# Heart mitochondrial proteome of Mterf4 conditional knockout versus control mice

MTERF4 forms a complex with the rRNA methyltransferase NSUN4 that directs it to the large mitoribosomal subunit, and is needed for assembly of functional mitochondrial ribosomes. Mterf4 was deleted in heart by Cre recombinase acting on floxed alleles, and purified heart mitochondria from end-stage knockouts were compared with floxed controls without Cre.

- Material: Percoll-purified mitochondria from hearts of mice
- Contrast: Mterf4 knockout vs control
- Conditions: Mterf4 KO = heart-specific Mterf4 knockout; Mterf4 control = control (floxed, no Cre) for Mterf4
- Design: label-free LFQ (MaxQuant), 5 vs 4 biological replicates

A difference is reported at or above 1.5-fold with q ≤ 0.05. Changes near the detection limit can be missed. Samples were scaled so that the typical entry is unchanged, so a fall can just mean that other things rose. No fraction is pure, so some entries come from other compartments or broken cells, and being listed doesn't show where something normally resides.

Of 730 proteins compared, 178 were higher and 178 lower in “Mterf4 KO” than in “Mterf4 control”.

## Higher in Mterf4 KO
- Aldh1l2 [Q8K009] | 81×
- Trnt1 [Q8K1J6] | 47×
- Cyb5r1 [Q9DB73] | 18×
- Pnpla8 [Q8K1N1] | 11×
- Afg3l1 [Q920A7] | 9.6×
- Stoml2 [Q99JB2] | 9.3×
- Shmt2 [Q9CZN7] | 7.4×
- Ptcd3 [Q14C51] | 6.9×
- Comtd1 [Q8BIG7] | 6.3×
- Rars2 [Q3U186] | 6.1×
- Mrps25 [Q9D125] | 5.7×
- Hax1 [O35387] | 5.5×
- Htra2 [Q9JIY5] | 5.4×
- Lonp1 [Q8CGK3] | 5.3×
- Htatip2 [Q9Z2G9] | 5×
- Aldh1b1 [Q9CZS1] | 5×
- Mrps35 [Q8BJZ4] | 4.9×
- Ghitm [Q91VC9] | 4.7×
- Spryd4 [Q91WK1] | 4.3×
- Mrps22 [Q9CXW2] | 4.2×
- Mrps9 [Q9D7N3] | 4.1×
- Cyb5r3 [Q9DCN2] | 4×
- Spg7 [Q3ULF4] | 4×
- Dap3 [Q9ER88] | 3.9×
- Gsr [P47791] | 3.9×
- Ppia [P17742] | 3.9×
- Mrps23 [Q8VE22] | 3.7×
- Acot9/Acot10 [Q9R0X4] | 3.6×
- Mrps31 [Q61733] | 3.5×
- Tfb1m [Q8JZM0] | 3.4×
- Mrps28 [Q9CY16] | 3.3×
- Tbrg4 [Q91YM4] | 3.3×
- Mrps5 [Q99N87] | 3.3×
- Mrps2 [Q924T2] | 3.2×
- Chchd10 [Q7TNL9] | 3.2×
- Mrps33 [Q9D2R8] | 3.2×
- Mrps34 [Q9JIK9] | 3.2×
- Mrps16 [Q9CPX7] | 3.1×
- Mrps7 [Q80X85] | 3.1×
- Mcu [Q3UMR5] | 3×
- Mrps11 [Q9DCA2] | 3×
- Clpb [Q60649] | 2.9×
- Gk [Q64516] | 2.8×
- Mrps26 [Q80ZS3] | 2.8×
- Them4 [Q3UUI3] | 2.8×
- Mrps27 [Q8BK72] | 2.8×
- Acot2 [Q9QYR9] | 2.8×
- Afg3l2 [Q8JZQ2] | 2.8×
- Aars2 [Q14CH7] | 2.7×
- Mrps10 [Q80ZK0] | 2.7×
- Tmem11 [Q8BK08] | 2.7×
- Mrps21 [P58059] | 2.7×
- Yars2 [Q8BYL4] | 2.7×
- Lars2 [Q8VDC0] | 2.6×
- Serhl [Q9EPB5] | 2.6×
- Atad3a [Q925I1] | 2.6×
- Mrps15 [Q9DC71] | 2.6×
- Mrps18b [Q99N84] | 2.6×
- Dars2 [Q8BIP0] | 2.6×
- Mrps24 [Q9CQV5] | 2.5×
- Hk1 [P17710] | 2.5×
- Mrps6 [P58064] | 2.5×
- Atpaf1 [Q811I0] | 2.5×
- 2310061I04Rik [B8JJ66] | 2.4×
- Sco2 [Q8VCL2] | 2.4×
- Maip1 [Q8BHE8] | 2.4×
- Adck1 [Q9D0L4] | 2.4×
- Tmem160 [Q9D938] | 2.4×
- Mrps17 [Q9CQE3] | 2.4×
- Chchd6 [Q91VN4] | 2.3×
- Acsf2 [Q8VCW8] | 2.3×
- Clpx [Q9JHS4] | 2.2×
- Tamm41 [Q3TUH1] | 2.2×
- Card19 [Q9D1I2] | 2.1×
- Nqo1 [Q64669] | 2.1×
- Rab10 [P61027] | 2.1×
- Mtif2 [Q91YJ5] | 2.1×
- Gpx4 [O70325] | 2.1×
- Bcs1l [Q9CZP5] | 2×
- Acot7 [Q91V12] | 2×
- Timm8a1 [Q9WVA2] | 2×
- Surf1 [P09925] | 2×
- Dnajc11 [Q5U458] | 2×
- Gfer [P56213] | 2×
- Trmt10c [Q3UFY8] | 2×
- Tmem70 [Q921N7] | 2×
- Mrps14 [Q9CR88] | 1.9×
- Nars2 [Q8BGV0] | 1.9×
- Mrpl10 [Q3TBW2] | 1.9×
- Abcb10 [Q9JI39] | 1.9×
- Dcakd [Q8BHC4] | 1.9×
- Yme1l1 [O88967] | 1.9×
- Abcb7 [Q61102] | 1.9×
- Ccdc90b [Q8C3X2] | 1.9×
- Uqcc5 [Q8C1Q6] | 1.8×
- Ears2 [Q9CXJ1] | 1.8×
- Tmem256 [Q5F285] | 1.8×
- Fdxr [Q61578] | 1.8×
- Sod1 [P08228] | 1.8×
- Ptges2 [Q8BWM0] | 1.8×
- Pam16 [Q9CQV1] | 1.8×
- Trmu [Q9DAT5] | 1.8×
- Ptpmt1 [Q66GT5] | 1.8×
- Rmdn1 [Q9DCV4] | 1.8×
- Lyrm9 [Q3UN90] | 1.8×
- Rab5a [Q9CQD1] | 1.8×
- Mtres1 [Q9CQF4] | 1.8×
- Dmac2l [Q9CRA7] | 1.8×
- C1qbp [O35658] | 1.8×
- Timmdc1 [Q8BUY5] | 1.7×
- Mrpl34 [Q99N91] | 1.7×
- Coa3 [Q9D2R6] | 1.7×
- Slc25a1 [Q8JZU2] | 1.7×
- Suclg2 [Q9Z2I8] | 1.7×
- Oxct1 [Q9D0K2] | 1.7×
- Lyrm2 [Q8R033] | 1.7×
- Rab1b [Q9D1G1] | 1.7×
- Timm23 [Q9WTQ8] | 1.7×
- Fam210a [Q8BGY7] | 1.7×
- Vars2 [Q3U2A8] | 1.7×
- Hibadh [Q99L13] | 1.7×
- Ak2 [Q9WTP6] | 1.6×
- Hspe1 [Q64433] | 1.6×
- Mrpl44 [Q9CY73] | 1.6×
- Mrpl23 [O35972] | 1.6×
- Lrpprc [Q6PB66] | 1.6×
- Hdhd3 [Q9CYW4] | 1.6×
- Grsf1 [Q8C5Q4] | 1.6×
- Phb1 [P67778] | 1.6×
- Tmem126a [Q9D8Y1] | 1.6×
- Mrpl12 [Q9DB15] | 1.6×
- Slc25a5 [P51881] | 1.6×
- Cyb5b [Q9CQX2] | 1.6×
- Sars2 [Q9JJL8] | 1.6×
- Timm44 [O35857] | 1.6×
- Mcur1 [Q9CXD6] | 1.6×
- Poldip2 [Q91VA6] | 1.6×
- Ndufaf6 [A2AIL4] | 1.6×
- Pnpt1 [Q8K1R3] | 1.6×
- Slc25a22 [Q9D6M3] | 1.6×
- Mrpl4 [Q9DCU6] | 1.6×
- Atp5f1d [Q9D3D9] | 1.6×
- Gpd2 [Q64521] | 1.6×
- Rab1a [Q5SW88] | 1.6×
- Gatb [Q99JT1] | 1.5×
- Ccdc51 [Q3URS9] | 1.5×
- Acad9 [Q8JZN5] | 1.5×
- Nudt8 [Q9CR24] | 1.5×
- Hdhd5 [Q91WM2] | 1.5×
- Naxd [Q9CZ42] | 1.5×
- Mcat [Q8R3F5] | 1.5×
- Pptc7 [Q6NVE9] | 1.5×
- Acyp2 [P56375] | 1.5×
- Ttc19 [Q8CC21] | 1.5×
- Hagh [Q99KB8] | 1.5×
- Rab11b/Rab11a [P46638] | 1.5×
- Ptrh2 [Q8R2Y8] | 1.5×
- Fam136a [Q9CR98] | 1.5×

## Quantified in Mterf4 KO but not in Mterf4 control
- Aldh18a1 [Q9Z110] | 5/5 replicates
- Pck2 [Q8BH04] | 5/5 replicates
- Mthfd2 [P18155] | 5/5 replicates
- Maoa [Q64133] | 5/5 replicates
- Mthfd1l [Q3V3R1] | 5/5 replicates
- Pycr1 [Q922W5] | 5/5 replicates
- Gars1 [Q9CZD3] | 5/5 replicates
- Pisd [Q8BSF4] | 5/5 replicates
- Rexo2 [Q9D8S4] | 5/5 replicates
- Oxa1l [Q8BGA9] | 5/5 replicates
- Dnajc15 [Q78YY6] | 5/5 replicates
- Pycr2 [Q922Q4] | 5/5 replicates
- Antkmt [Q501J2] | 5/5 replicates
- Nipsnap3b [Q9CQE1] | 5/5 replicates
- Hebp1 [Q9R257] | 5/5 replicates
- Gtpbp10 [Q8K013] | 5/5 replicates
- Rbfa [Q6P3B9] | 5/5 replicates
- Tspo [P50637] | 5/5 replicates
- Letmd1 [Q924L1] | 5/5 replicates
- Mrpl51 [Q9CPY1] | 5/5 replicates

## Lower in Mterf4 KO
- Ndufb6 [Q3UIU2] | 100×
- Cox6a2 [P43023] | 80×
- Cox7c [P17665] | 37×
- Cox6b1 [P56391] | 30×
- Ndufs5 [Q99LY9] | 29×
- Ndufb7 [Q9CR61] | 22×
- Ndufb9 [Q9CQJ8] | 19×
- Ndufa7 [Q9Z1P6] | 19×
- Ndufb3 [Q9CQZ6] | 16×
- Cox6c [Q9CPQ1] | 16×
- Ndufa2 [Q9CQ75] | 15×
- Ndufb4 [Q9CQC7] | 15×
- Cox5b [P19536] | 15×
- Ndufs6 [P52503] | 15×
- Ndufs4 [Q9CXZ1] | 15×
- Ndufv1 [Q91YT0] | 13×
- Ndufa12 [Q7TMF3] | 13×
- Mtco2 [P00405] | 11×
- Ndufa6 [Q9CQZ5] | 11×
- Ndufb8 [Q9D6J5] | 10×
- Ndufv2 [Q9D6J6] | 10×
- Ndufs1 [Q91VD9] | 10×
- Ndufa10 [Q99LC3] | 9.8×
- Ndufa4 [Q62425] | 8.5×
- Ndufc2 [Q9CQ54] | 8.5×
- Ndufa5 [Q9CPP6] | 8.3×
- Ndufa13 [Q9ERS2] | 8.3×
- Cox5a [P12787] | 8.2×
- Ndufa11 [Q9D8B4] | 8.1×
- Mtnd4 [P03911] | 7.9×
- Ndufa8 [Q9DCJ5] | 7.7×
- Ndufs3 [Q9DCT2] | 7.7×
- Ndufs8 [Q8K3J1] | 7.4×
- Ndufs7 [Q9DC70] | 7×
- Uqcrq [Q9CQ69] | 6.6×
- Coq10a [E9Q3H6] | 6.1×
- Ndufs2 [Q91WD5] | 5.9×
- Cox7a2 [P48771] | 5.8×
- Ndufa3 [Q9CQ91] | 5.5×
- Ndufb10 [Q9DCS9] | 5.5×
- Ndufa9 [Q9DC69] | 5.1×
- Gja1 [P23242] | 5.1×
- Cox8b [P48772] | 5×
- Uqcrb [Q9D855] | 5×
- Kif5b [Q61768] | 4.9×
- Cox4i1 [P19783] | 4.9×
- Uqcrc1 [Q9CZ13] | 4.5×
- Mmut [P16332] | 4.3×
- Uqcrc2 [Q9DB77] | 3.9×
- Uqcrfs1 [Q9CR68] | 3.9×
- Uqcr11 [Q9CPX8] | 3.8×
- Atp5mk [Q78IK2] | 3.6×
- Higd1a [Q9JLR9] | 3.6×
- Dut [Q9CQ43] | 3.5×
- Ivd [Q9JHI5] | 3.5×
- Ndufb11 [O09111] | 3.4×
- Coq3 [Q8BMS4] | 3.3×
- Ndufb5 [Q9CQH3] | 3.3×
- Coq6 [Q8R1S0] | 3.2×
- Coq9 [Q8K1Z0] | 3.2×
- Hsd17b4 [P51660] | 3.1×
- Spr [Q64105] | 3×
- Glrx2 [Q923X4] | 3×
- Bckdk [O55028] | 2.8×
- Mcee [Q9D1I5] | 2.7×
- Gcdh [Q60759] | 2.6×
- Echdc3 [Q9D7J9] | 2.6×
- Mb [P04247] | 2.6×
- Casq2 [O09161] | 2.5×
- Atp5me [Q06185] | 2.5×
- Dnajc28 [Q8VCE1] | 2.5×
- D2hgdh [Q8CIM3] | 2.5×
- Uqcr10 [Q8R1I1] | 2.5×
- Tnnt2 [P50752] | 2.5×
- Gstk1 [Q9DCM2] | 2.5×
- Atp5mf [P56135] | 2.5×
- Aldh4a1 [Q8CHT0] | 2.5×
- Atp5f1e [P56382] | 2.4×
- Mpv17 [P19258] | 2.4×
- Mmaa [Q8C7H1] | 2.4×
- Aldh6a1 [Q9EQ20] | 2.4×
- Atp2a2 [O55143] | 2.4×
- Acsl1 [P41216] | 2.4×
- Endog [O08600] | 2.3×
- Myh6 [Q02566] | 2.3×
- Cbr1 [P48758] | 2.3×
- Coq7 [P97478] | 2.3×
- Atp5pd [Q9DCX2] | 2.3×
- Msrb2 [Q78J03] | 2.3×
- Mtch1 [Q791T5] | 2.3×
- Macrod1 [Q922B1] | 2.2×
- Ech1 [O35459] | 2.2×
- Acat1 [Q8QZT1] | 2.2×
- Fech [P22315] | 2.2×
- Atp5pf [P97450] | 2.1×
- S2bpcox16 [E9PVN6] | 2.1×
- Atp5mg [Q9CPQ8] | 2.1×
- Mccc2 [Q3ULD5] | 2.1×
- Acaa2 [Q8BWT1] | 2.1×
- Cmc2 [Q8K199] | 2.1×
- Pdk2 [Q9JK42] | 2.1×
- Etfdh [Q921G7] | 2.1×
- Uqcrh [P99028] | 2×
- Dbt [P53395] | 2×
- Coq5 [Q9CXI0] | 2×
- Mfn1 [Q811U4] | 2×
- Cox6a1 [P43024] | 2×
- Aldh2 [P47738] | 2×
- Dglucy [Q8BH86] | 2×
- Mtarc2 [Q922Q1] | 1.9×
- Isca1 [Q9D924] | 1.9×
- Gatd3 [Q9D172] | 1.9×
- Mpst [Q99J99] | 1.9×
- Chchd3 [Q9CRB9] | 1.9×
- Acad8 [Q9D7B6] | 1.9×
- Nit2 [Q9JHW2] | 1.9×
- Perm1 [Q149B8] | 1.9×
- Slc25a42 [Q8R0Y8] | 1.9×
- Acad12 [D3Z7X0] | 1.9×
- Echdc2 [Q3TLP5] | 1.8×
- Aldh9a1 [Q9JLJ2] | 1.8×
- Mccc1 [Q99MR8] | 1.8×
- Myl2 [P51667] | 1.8×
- Tnni3 [P48787] | 1.8×
- Mterf2 [Q8BKY8] | 1.8×
- Coq8a [Q60936] | 1.8×
- Nfs1 [Q9Z1J3] | 1.8×
- Cox20 [Q9D7J4] | 1.8×
- Oxld1 [Q9CR10] | 1.7×
- Isoc2a [P85094] | 1.7×
- Maob [Q8BW75] | 1.7×
- Slc25a4 [P48962] | 1.7×
- Acadvl [P50544] | 1.7×
- Tomm5 [B1AXP6] | 1.7×
- Plpbp [Q9Z2Y8] | 1.7×
- Eno3 [P21550] | 1.7×
- Bcat2 [O35855] | 1.7×
- Fundc2 [Q9D6K8] | 1.7×
- Acads [Q07417] | 1.7×
- Abcb8 [Q9CXJ4] | 1.7×
- Hadh [Q61425] | 1.7×
- Tmem143 [Q8VD26] | 1.7×
- Sccpdh [Q8R127] | 1.7×
- Rtn4ip1 [Q924D0] | 1.7×
- Fam185a [Q7TPD2] | 1.6×
- Ppif [Q99KR7] | 1.6×
- Sqor [Q9R112] | 1.6×
- Acadsb [Q9DBL1] | 1.6×
- Sdhb [Q9CQA3] | 1.6×
- Etfrf1 [Q91V16] | 1.6×
- Uqcc2 [Q9CQY6] | 1.6×
- Glrx5 [Q80Y14] | 1.6×
- Ldhd [Q7TNG8] | 1.6×
- Auh [Q9JLZ3] | 1.6×
- Ppox [P51175] | 1.6×
- Lyrm7 [Q9DA03] | 1.6×
- Idh2 [P54071] | 1.6×
- Echs1 [Q8BH95] | 1.5×
- Akr1b10 [G5E895] | 1.5×
- Aldh7a1 [Q9DBF1] | 1.5×
- Suclg1 [Q9WUM5] | 1.5×
- Slc25a13 [Q9QXX4] | 1.5×
- Ckmt2 [Q6P8J7] | 1.5×
- Etfb [Q9DCW4] | 1.5×
- Lypla1 [P97823] | 1.5×
- Dhrs1 [Q99L04] | 1.5×
- Bckdha [P50136] | 1.5×
- Tha1 [Q6XPS7] | 1.5×
- Dhrs4 [Q99LB2] | 1.5×
- Cisd1 [Q91WS0] | 1.5×

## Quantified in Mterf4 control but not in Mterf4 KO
- Ndufb2 [Q9CPU2] | 4/4 replicates
- Mtnd5 [P03921] | 4/4 replicates
- Ndufa1 [O35683] | 4/4 replicates
- Gcat [O88986] | 4/4 replicates
- Ppm1k [Q8BXN7] | 4/4 replicates
- Trak1 [Q6PD31] | 4/4 replicates
- Pdp2 [Q504M2] | 4/4 replicates
- Sdhaf3 [Q8BQU3] | 4/4 replicates

Small mitoribosomal subunit proteins (Mrps9, Mrps22, Mrps25, Mrps35, Dap3, Ptcd3) rise, consistent with ribosomal subunits accumulating when monosome assembly is blocked, while complex I and complex IV subunits fall steeply. Enzymes of the mitochondrial one-carbon and proline pathways are strongly increased. The coenzyme Q biosynthesis enzyme Coq5 is modestly decreased.